# Glycine max RWD domain-containing protein (LOC100788547)

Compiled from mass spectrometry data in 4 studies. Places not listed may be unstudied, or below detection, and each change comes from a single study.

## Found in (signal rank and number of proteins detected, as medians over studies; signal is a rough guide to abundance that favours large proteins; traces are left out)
  seed; rank 680 of 3500 (1 study)
  alternative protein food; rank 2000 of 4300 (1 study)
  root; rank 2300 of 5500 (1 study)
  leaf; rank 5000 of 7200 (1 study)